SPT21 – Protein SPT21 in Saccharomyces cerevisiae [P35209]

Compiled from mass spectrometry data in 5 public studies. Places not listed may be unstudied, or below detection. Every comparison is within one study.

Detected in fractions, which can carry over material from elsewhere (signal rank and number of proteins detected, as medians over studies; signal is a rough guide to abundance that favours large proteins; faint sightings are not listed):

- cultured cells, chromatin	no. 680 of 4600 (1 study)

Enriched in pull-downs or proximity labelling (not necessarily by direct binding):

- Ama1-GFP pull-down in spo13Δ cells vs Esp1-GFP pull-down, in anti-GFP pull-downs from meiotic Saccharomyces cerevisiae SK1 cells arrested at metaphase I (Cdc20 depleted) 8 h in sporulation medium: 23-fold (n=3)

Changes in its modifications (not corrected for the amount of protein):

- S163 phosphorylation (P35209): nitrogen starvation vs exponential growth, wild type, in Saccharomyces cerevisiae wild-type cells grown in synthetic dextrose complete medium: 2.6-fold lower (n=6)
- S165 phosphorylation (P35209): nitrogen starvation vs exponential growth, wild type, in Saccharomyces cerevisiae wild-type cells grown in synthetic dextrose complete medium: 3.8-fold lower (n=6)
- S168 phosphorylation (P35209): nitrogen starvation vs exponential growth, wild type, in Saccharomyces cerevisiae wild-type cells grown in synthetic dextrose complete medium: 4.8-fold lower (n=6)
- S276 phosphorylation (P35209): nitrogen starvation vs exponential growth, wild type, in Saccharomyces cerevisiae wild-type cells grown in synthetic dextrose complete medium: 2.3-fold lower (n=6)
- S359 phosphorylation (P35209): rapamycin for 1 h vs untreated, in npr1 deletion cells, in Saccharomyces cerevisiae cells grown in synthetic dextrose complete medium: 1.6-fold lower (n=3)
- S454 phosphorylation (P35209): rapamycin for 1 h vs untreated, in npr1 deletion cells, in Saccharomyces cerevisiae cells grown in synthetic dextrose complete medium: 1.6-fold lower (n=3)
- S748 phosphorylation (P35209): starvation vs exponential growth, in Saccharomyces cerevisiae BY4741 cells: quantified only in Exponential (n=2)
- T747 phosphorylation (P35209): rapamycin for 1 h vs untreated, in npr1 deletion cells, in Saccharomyces cerevisiae cells grown in synthetic dextrose complete medium: 1.8-fold lower (n=3)